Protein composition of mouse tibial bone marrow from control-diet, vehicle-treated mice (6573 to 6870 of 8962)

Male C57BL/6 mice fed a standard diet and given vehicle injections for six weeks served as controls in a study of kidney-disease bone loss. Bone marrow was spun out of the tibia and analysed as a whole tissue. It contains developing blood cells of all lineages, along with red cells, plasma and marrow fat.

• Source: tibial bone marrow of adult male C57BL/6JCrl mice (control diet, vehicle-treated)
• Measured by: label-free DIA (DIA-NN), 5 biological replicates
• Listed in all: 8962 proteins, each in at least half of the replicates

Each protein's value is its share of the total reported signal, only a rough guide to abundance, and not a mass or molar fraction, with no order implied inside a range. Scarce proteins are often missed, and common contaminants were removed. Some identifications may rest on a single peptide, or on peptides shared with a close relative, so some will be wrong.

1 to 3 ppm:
3110009E18Rik (RIKEN cDNA 3110009E18 gene) [F6SAX2]; 4930522L14Rik (RIKEN cDNA 4930522L14 gene) [E9QAG4]; Aar2 (Protein AAR2 homolog) [Q9D2V5]; Abca9 (ATP-binding cassette sub-family A member 9) [Q8K449]; Abhd17b (Alpha/beta hydrolase domain-containing protein 17B) [Q7M759]; Abl1 (Tyrosine-protein kinase ABL1) [P00520]; Abraxas1 (BRCA1-A complex subunit Abraxas 1) [Q8BPZ8]; Acp3 (Prostatic acid phosphatase) [Q8CE08]; Actr6 (Actin-related protein 6) [Q9D864]; Adat2 (tRNA-specific adenosine deaminase 2) [Q6P6J0]; Adgrf5 (Adhesion G protein-coupled receptor F5) [G5E8Q8]; Afdn (Afadin) [Q9QZQ1]; Ago3 (Protein argonaute-3) [Q8CJF9]; Alg3 (Dol-P-Man:Man(5)GlcNAc(2)-PP-Dol alpha-1,3-mannosyltransferase) [Q8K2A8]; Alkbh8 (tRNA (carboxymethyluridine(34)-5-O)-methyltransferase ALKBH8) [Q80Y20]; Ankrd52 (Serine/threonine-protein phosphatase 6 regulatory ankyrin repeat subunit C) [Q8BTI7].
Ap4s1 (AP-4 complex subunit sigma-1) [Q9WVL1]; Ap5m1 (AP-5 complex subunit mu-1) [Q8BJ63]; Aplp2 (Amyloid beta precursor-like protein 2) [Q60709]; Arf2 (ADP-ribosylation factor 2) [Q8BSL7]; Arfrp1 (ADP-ribosylation factor-related protein 1) [Q8BXL7]; Arhgap19 (Rho GTPase-activating protein 19) [Q8BRH3]; Arhgef18 (Rho guanine nucleotide exchange factor 18) [Q6P9R4]; Arid3b (AT-rich interactive domain-containing protein 3B) [Q9Z1N7]; Atp11a (Phospholipid-transporting ATPase) [E9Q3G7]; Atp13a2 (Polyamine-transporting ATPase 13A2) [Q9CTG6]; Atpaf2 (ATP synthase mitochondrial F1 complex assembly factor 2) [Q91YY4]; Atxn7l3b (Ataxin-7-like protein 3B) [Q3UD01]; B3GNT2 (N-acetyllactosaminide beta-1,3-N-acetylglucosaminyltransferase 2) [Q9Z222]; Bcat1 (Branched-chain-amino-acid aminotransferase, cytosolic) [P24288]; Bcr (Breakpoint cluster region protein) [Q6PAJ1]; Bltp3a (Bridge-like lipid transfer protein family member 3A) [B2KF50].
Bola3 (BolA family member 3) [E9Q705]; Bscl2 (Seipin) [Q9Z2E9]; Btg1 (Protein BTG1) [P62325]; Camk1d (Calcium/calmodulin-dependent protein kinase type 1D) [Q8BW96]; Capn7 (Calpain-7) [Q9R1S8]; Card19 (Caspase recruitment domain-containing protein 19) [Q9D1I2]; Cars2 (Probable cysteine--tRNA ligase, mitochondrial) [Q8BYM8]; Casc3 (Protein CASC3) [Q8K3W3]; Cavin3 (Caveolae-associated protein 3) [Q91VJ2]; Ccpg1 (Cell cycle progression protein 1) [Q640L3]; Cd226 (CD226 antigen) [Q8K4F0]; Cd99 (CD99 antigen) [Q8VCN6]; Cdan1 (Codanin 1) [Z4YL55]; Cdca5 (Sororin) [Q9CPY3]; Cdca7l (Cell division cycle-associated 7-like protein) [Q922M5]; Cdin1 (CDAN1-interacting nuclease 1) [Q3U4G0].
Cdk10 (Cyclin-dependent kinase 10) [Q3UMM4]; Cdk5rap1 (Mitochondrial tRNA methylthiotransferase CDK5RAP1) [Q8BTW8]; Cdk8 (Cyclin-dependent kinase 8) [Q8R3L8]; Cep192 (Centrosomal protein 192) [E9Q4Y4]; Cep41 (Centrosomal protein of 41 kDa) [Q99NF3]; Ces2e (Pyrethroid hydrolase Ces2e) [Q8BK48]; Cfap36 (Cilia- and flagella-associated protein 36) [Q8C6E0]; Chd3 (DNA helicase) [B1AR17]; Cilp2 (Cartilage intermediate layer protein 2) [D3Z7H8]; Clec4a1 (C-type lectin domain family 4, member a1) [Q80UI7]; Clip2 (CAP-Gly domain-containing linker protein 2) [Q9Z0H8]; Cln8 (Protein CLN8) [Q9QUK3]; Clspn (Claspin) [Q80YR7]; Cnot6 (CCR4-NOT transcription complex subunit 6) [Q8K3P5]; Cnst (Consortin) [Q8CBC4]; Coa6 (Cytochrome c oxidase assembly factor 6 homolog) [Q8BGD8].
Col5a1 (Collagen alpha-1(V) chain) [O88207]; Coq8b (Atypical kinase COQ8B, mitochondrial) [Q566J8]; Cpd (Carboxypeptidase D) [O89001]; Csnk1g2 (Casein kinase I isoform gamma-2) [Q8BVP5]; Cttnbp2nl (CTTNBP2 N-terminal-like protein) [Q99LJ0]; Cyp1b1 (Cytochrome P450 1B1) [Q64429]; Daxx (Death domain-associated protein 6) [Q3UKR0]; Dcaf5 (DDB1- and CUL4-associated factor 5) [Q80T85]; Dcp2 (m7GpppN-mRNA hydrolase) [Q9CYC6]; Ddx31 (ATP-dependent DNA helicase DDX31) [Q6NZQ2]; Dennd2d (DENN domain-containing protein 2D) [Q91VV4]; Dhps (Deoxyhypusine synthase) [Q3TXU5]; Dhx35 (RNA helicase) [A2ACQ1]; Dhx57 (Putative ATP-dependent RNA helicase DHX57) [Q6P5D3]; Dipk1a (Divergent protein kinase domain 1A) [Q9D6I7]; Dnajb12 (DnaJ homolog subfamily B member 12) [Q9QYI4].
Dnajc16 (DnaJ homolog subfamily C member 16) [Q80TN4]; Dnmbp (Dynamin-binding protein) [Q6TXD4]; Donson (Protein downstream neighbor of Son) [Q9QXP4]; Dph2 (2-(3-amino-3-carboxypropyl)histidine synthase subunit 2) [Q9CR25]; Dtnbp1 (Dysbindin) [Q91WZ8]; Dus1l (tRNA-dihydrouridine(16/17) synthase [NAD(P)(+)]-like) [Q8C2P3]; Dusp28 (Dual specificity phosphatase 28) [Q8BTR5]; Eef1akmt2 (EEF1A lysine methyltransferase 2) [Q9D853]; Eif2ak4 (eIF-2-alpha kinase GCN2) [Q9QZ05]; Eml1 (Echinoderm microtubule-associated protein-like 1) [Q05BC3]; Enpp6 (Glycerophosphocholine cholinephosphodiesterase ENPP6) [Q8BGN3]; Entpd2 (Ectonucleoside triphosphate diphosphohydrolase 2) [O55026]; Epm2aip1 (EPM2A-interacting protein 1) [Q8VEH5]; Erich1 (Glutamate rich 1) [E9PY43]; Exog (Nuclease EXOG, mitochondrial) [Q8C163]; Fam193a (Family with sequence homology 193, member A) [M0QWZ1].
Fbxo10 (F-box only protein 10) [Q7TQF2]; Fbxo4 (F-box only protein 4) [Q8CHQ0]; Fchsd2 (F-BAR and double SH3 domains protein 2) [Q3USJ8]; Fpgs (Folylpolyglutamate synthase, mitochondrial) [P48760]; Ftsj1 (tRNA (cytidine(32)/guanosine(34)-2'-O)-methyltransferase) [Q8CBC7]; Fuom (Fucose mutarotase) [Q8R2K1]; Fxyd1 (Phospholemman) [Q9Z239]; Galnt10 (Polypeptide N-acetylgalactosaminyltransferase 10) [Q6P9S7]; Gfod1 (Glucose-fructose oxidoreductase domain-containing protein 1) [Q3UHD2]; Ghdc (GH3 domain-containing protein) [Q99J23]; Gigyf1 (GRB10-interacting GYF protein 1) [Q99MR1]; Glb1l (Beta-galactosidase-1-like protein) [Q8VC60]; Gm55359 (Predicted gene, 55359) [A0A2I3BQS8]; Gmnn (Geminin) [O88513]; Gorasp1 (Golgi reassembly-stacking protein 1) [Q91X51]; Gpalpp1 (GPALPP motifs-containing protein 1) [Q69ZC8].
Gpc4 (Glypican-4) [P51655]; Gpr50 (Melatonin-related receptor) [O88495]; Gramd4 (GRAM domain-containing protein 4) [Q8CB44]; Grap (GRB2-related adapter protein) [Q9CX99]; Grap2 (GRB2-related adaptor protein 2) [O89100]; Grsf1 (G-rich sequence factor 1) [Q8C5Q4]; Gtpbp8 (GTP-binding protein 8) [Q9CY28]; Hace1 (E3 ubiquitin-protein ligase HACE1) [Q3U0D9]; Hdac6 (Protein deacetylase HDAC6) [Q9Z2V5]; Hps3 (BLOC-2 complex member HPS3) [Q91VB4]; Hspa12a (Heat shock 70 kDa protein 12A) [Q8K0U4]; Hspb2 (Heat shock protein beta-2) [Q99PR8]; Hspb7 (Heat shock protein beta-7) [P35385]; Icoslg (ICOS ligand) [Q9JHJ8]; Ifit2 (Ifit2 protein) [Q6GTM0]; Ift22 (Intraflagellar transport protein 22 homolog) [Q9DAI2].
Ighv8-8 (Immunoglobulin heavy variable 8-8) [A0A0A6YXQ0]; Igkv6-17 (Immunoglobulin kappa variable 6-17) [A0A140T8Q3]; Il18 (Interleukin-18) [P70380]; Impact (Protein IMPACT) [O55091]; Inpp5a (Inositol polyphosphate-5-phosphatase A) [Q7TNC9]; Irf4 (Interferon regulatory factor 4) [Q64287]; Itfg1 (T-cell immunomodulatory protein) [Q99KW9]; Itfg2 (KICSTOR complex protein ITFG2) [Q91WI7]; Kctd1 (BTB/POZ domain-containing protein KCTD1) [Q5M956]; Kctd10 (BTB/POZ domain-containing adapter for CUL3-mediated RhoA degradation protein 3) [Q922M3]; Kdelr1 (ER lumen protein-retaining receptor 1) [Q99JH8]; Kdm4a (Lysine-specific demethylase 4A) [Q8BW72]; Khdc4 (KH homology domain-containing protein 4) [Q3TCX3]; Kif18a (Kinesin-like protein KIF18A) [Q91WD7]; Krt8 (Keratin, type II cytoskeletal 8) [P11679]; Kynu (Kynureninase) [Q9CXF0].
Lbh (Protein LBH) [Q9CX60]; Lfng (Beta-1,3-N-acetylglucosaminyltransferase lunatic fringe) [O09010]; Lin54 (Protein lin-54 homolog) [Q571G4]; Lmf1 (Lipase maturation factor 1) [Q3U3R4]; Lsm11 (U7 snRNA-associated Sm-like protein LSm11) [Q8BUV6]; Lsm14b (Protein LSM14 homolog B) [Q8CGC4]; Maf1 (Repressor of RNA polymerase III transcription MAF1 homolog) [Q9D0U6]; Man1c1 (alpha-1,2-Mannosidase) [Q6NXK9]; Map2k7 (Dual specificity mitogen-activated protein kinase kinase 7) [Q8CE90]; Map3k7 (Mitogen-activated protein kinase kinase kinase 7) [Q923A8]; Mapk7 (Mitogen-activated protein kinase 7) [Q9WVS8]; Mark3 (MAP/microtubule affinity-regulating kinase 3) [Q03141]; Mars2 (Methionine--tRNA ligase, mitochondrial) [Q499X9]; Mast4 (non-specific serine/threonine protein kinase) [E9QPR4]; Mboat2 (Membrane-bound glycerophospholipid O-acyltransferase 2) [Q8R3I2]; Mcph1 (Microcephalin) [Q7TT79].
Med30 (Mediator of RNA polymerase II transcription subunit 30) [Q9CQI9]; Med6 (Mediator of RNA polymerase II transcription subunit 6) [Q921D4]; Mib1 (E3 ubiquitin-protein ligase MIB1) [Q80SY4]; Mier3 (Mesoderm induction early response protein 3) [Q3UHF3]; Mif4gd (MIF4G domain-containing protein) [Q3UBZ5]; Mindy2 (Ubiquitin carboxyl-terminal hydrolase MINDY-2) [Q6PDI6]; Mmaa (Methylmalonic aciduria type A homolog, mitochondrial) [Q8C7H1]; Mospd1 (Motile sperm domain-containing protein 1) [Q8VEL0]; Mpg (DNA-3-methyladenine glycosylase) [Q04841]; Mpp7 (MAGUK p55 subfamily member 7) [G5E8S8]; Mrps25 (Small ribosomal subunit protein mS25) [Q9D125]; Msl1 (Male-specific lethal 1 homolog) [Q6PDM1]; Msrb1 (Methionine-R-sulfoxide reductase B1) [Q9JLC3]; Mtarc1 (Mitochondrial amidoxime-reducing component 1) [Q9CW42]; Mtfp1 (Mitochondrial fission process protein 1) [Q9CRB8]; Mup3 (Major urinary protein 3) [P04939].
Myb (Transcriptional activator Myb) [P06876]; Myo3b (Myosin-IIIb) [Q1EG27]; Ncoa4 (Nuclear receptor coactivator 4) [Q5U4H9]; Nkap (NF-kappa-B-activating protein) [Q9D0F4]; Nlrc4 (NLR family CARD domain-containing protein 4) [Q3UP24]; Nol3 (Nucleolar protein 3) [Q9D1X0]; Nr2c2 (Nuclear receptor subfamily 2 group C member 2) [P49117]; Nr2c2ap (Nuclear receptor 2C2-associated protein) [Q3TV70]; Nrbf2 (Nuclear receptor-binding factor 2) [Q8VCQ3]; Nrde2 (Nuclear exosome regulator NRDE2) [Q80XC6]; Nrp1 (Neuropilin-1) [P97333]; Nsrp1 (Nuclear speckle splicing regulatory protein 1) [Q5NCR9]; Nubpl (Iron-sulfur cluster transfer protein NUBPL) [Q9CWD8]; Nxf3 (Nuclear RNA export factor 3) [Q4ZGD9]; Ogfrl1 (Opioid growth factor receptor-like protein 1) [Q8VE52]; Ophn1 (Oligophrenin-1) [Q99J31].
P4ha2 (Prolyl 4-hydroxylase subunit alpha-2) [Q60716]; Paqr9 (Membrane progesterone receptor epsilon) [Q6TCG2]; Pcbp3 (Poly(rC)-binding protein 3) [P57722]; Pdlim4 (PDZ and LIM domain protein 4) [P70271]; Pdzk1 (PDZ domain containing 1) [A0A0R4J1V0]; Pex11b (Peroxisomal membrane protein 11B) [Q9Z210]; Phc2 (Polyhomeotic-like protein 2) [Q9QWH1]; Pi4kb (Phosphatidylinositol 4-kinase beta) [Q8BKC8]; Pkig (cAMP-dependent protein kinase inhibitor gamma) [O70139]; Plekhj1 (Pleckstrin homology domain-containing family J member 1) [Q9D240]; Poc5 (Centrosomal protein POC5) [Q9DBS8]; Polr3a (DNA-directed RNA polymerase subunit) [B2RXC6]; Ppp1r13b (Apoptosis-stimulating of p53 protein 1) [Q62415]; Pptc7 (Protein phosphatase PTC7 homolog) [Q6NVE9]; Psmc3ip (Homologous-pairing protein 2 homolog) [O35047]; Ptgir (Prostacyclin receptor) [P43252].
Ptpn13 (Tyrosine-protein phosphatase non-receptor type 13) [Q64512]; Ptprd (Receptor-type tyrosine-protein phosphatase delta) [Q64487]; Pusl1 (tRNA pseudouridine synthase-like 1) [A2ADA5]; Q3TEI4 (Uncharacterized protein C15orf39 homolog); Q922M7 (Ashwin); Q9CX63 (Protein IL-40); Qtrt2 (Queuine tRNA-ribosyltransferase accessory subunit 2) [B8ZXI1]; Rad54l2 (Helicase ARIP4) [Q99NG0]; Ralbp1 (RalA-binding protein 1) [Q62172]; Rbm19 (Probable RNA-binding protein 19) [Q8R3C6]; Rbm33 (RNA-binding protein 33) [Q9CXK9]; Rbm45 (RNA-binding protein 45) [Q8BHN5]; Rbm47 (RNA-binding protein 47) [Q91WT8]; Rc3h1 (Roquin-1) [Q4VGL6]; Rce1 (CAAX prenyl protease 2) [P57791]; Rexo1 (RNA exonuclease 1 homolog) [Q7TT28].
Rgl2 (Ral guanine nucleotide dissociation stimulator-like 2) [Q61193]; Rhof (Rho-related GTP-binding protein RhoF) [Q8BYP3]; Rlig1 (RNA ligase 1) [Q8BHN7]; Rnpc3 (RNA-binding region-containing protein 3) [Q3UZ01]; Rpusd2 (Pseudouridylate synthase RPUSD2) [Q149F1]; Samd4b (Sterile alpha motif domain containing 4B) [G5E8A7]; Sass6 (Spindle assembly abnormal protein 6 homolog) [Q80UK7]; Scara5 (Scavenger receptor class A member 5) [Q8K299]; Sdc4 (Syndecan-4) [O35988]; Secisbp2l (Selenocysteine insertion sequence-binding protein 2-like) [Q6A098]; Serinc1 (Serine incorporator 1) [Q9QZI8]; Sfn (14-3-3 protein sigma) [O70456]; Siglec5 (Sialic acid-binding Ig-like lectin 5) [Q920G3]; Slamf6 (SLAM family member 6) [Q9ET39]; Slc36a1 (Proton-coupled amino acid transporter 1) [Q8K4D3]; Slc49a4 (Solute carrier family 49 member 4) [Q8BFQ6].
Slfn2 (Schlafen family member 2) [Q9Z0I6]; Smim12 (Small integral membrane protein 12) [Q78RX3]; Smyd2 (N-lysine methyltransferase SMYD2) [Q8R5A0]; Snx22 (Sorting nexin 22) [Q8C084]; Spart (Spartin) [Q8R1X6]; Srek1 (Splicing regulatory glutamine/lysine-rich protein 1) [Q8BZX4]; Ssh3 (protein-serine/threonine phosphatase) [A0A498WGL8]; St3gal4 (CMP-N-acetylneuraminate-beta-galactosamide-alpha-2,3-sialyltransferase 4) [Q91Y74]; Stac3 (SH3 and cysteine-rich domain-containing protein 3) [Q8BZ71]; Stk11ip (Serine/threonine-protein kinase 11-interacting protein) [Q3TAA7]; Stradb (STE20-related kinase adapter protein beta) [Q8K4T3]; Tab2 (TGF-beta-activated kinase 1 and MAP3K7-binding protein 2) [Q99K90]; Taf9b (Transcription initiation factor TFIID subunit 9B) [Q6NZA9]; Tarbp2 (RISC-loading complex subunit TARBP2) [P97473]; Tbc1d22b (TBC1 domain family, member 22B) [Q80VE5]; Tbrg1 (Transforming growth factor beta regulator 1) [Q3UB74].
Tceanc2 (Transcription elongation factor A N-terminal and central domain-containing protein 2) [Q8R2M0]; Tent4b (Terminal nucleotidyltransferase 4B) [Q68ED3]; Thap12 (52 kDa repressor of the inhibitor of the protein kinase) [Q9CUX1]; Thbd (Thrombomodulin) [P15306]; Timm17a (Mitochondrial import inner membrane translocase subunit Tim17-A) [Q9Z0V8]; Timp2 (Metalloproteinase inhibitor 2) [P25785]; Tktl2 (Transketolase-like protein 2) [Q9D4D4]; Tle5 (TLE family member 5) [P63002]; Tmem106b (Transmembrane protein 106B) [Q80X71]; Tmem131 (Transmembrane protein 131) [O70472]; Tmem41b (Transmembrane protein 41B) [Q8K1A5]; Tnk2 (non-specific protein-tyrosine kinase) [A0A5F8MQ87]; Tpmt (Thiopurine S-methyltransferase) [O55060]; Trappc14 (Trafficking protein particle complex subunit 14) [Q3UTZ3]; Trim24 (Transcription intermediary factor 1-alpha) [Q64127]; Trim65 (E3 ubiquitin-protein ligase TRIM65) [Q8BFW4].
Trpc4ap (Short transient receptor potential channel 4-associated protein) [Q9JLV2]; Tsc2 (TSC complex subunit 2) [A0A2I3BPP1]; Tspyl1 (Testis-specific Y-encoded-like protein 1) [O88852]; Ttf1 (Transcription termination factor 1) [Q62187]; Ube2j2 (Ubiquitin-conjugating enzyme E2 J2) [Q6P073]; Ubl3 (Ubiquitin-like protein 3) [Q9Z2M6]; Ucp2 (Dicarboxylate carrier UCP2) [P70406]; Unc45b (Protein unc-45 homolog B) [Q8CGY6]; Uqcc3 (Ubiquinol-cytochrome-c reductase complex assembly factor 3) [Q8K2T4]; Utp25 (U3 small nucleolar RNA-associated protein 25 homolog) [Q8BTT6]; Vars2 (Valine--tRNA ligase, mitochondrial) [Q3U2A8]; Wasl (Actin nucleation-promoting factor WASL) [Q91YD9]; Wdr41 (WD repeat-containing protein 41) [Q3UDP0]; Wrn (Bifunctional 3'-5' exonuclease/ATP-dependent helicase WRN) [O09053]; Xpc (DNA repair protein complementing XP-C cells homolog) [P51612]; Yif1b (Protein YIF1B) [Q9CX30].
Zbtb7a (Zinc finger and BTB domain-containing protein 7A) [O88939]; Zfp292 (Zinc finger protein 292) [Q9Z2U2]; Zfp646 (Zinc finger protein 646) [Q6NV66]; Zfx (Zinc finger X-chromosomal protein) [P17012]; Zmiz2 (Zinc finger MIZ domain-containing protein 2) [Q8CIE2]; Znf219 (Zinc finger protein 219) [Q6IQX8]; Znf385a (Zinc finger protein 385A) [Q8VD12]; Znf609 (Zinc finger protein 609) [Q8BZ47]; Znf787 (Zinc finger protein 787) [Q8BIF9]; Znhit2 (Zinc finger HIT domain-containing protein 2) [Q9QY66].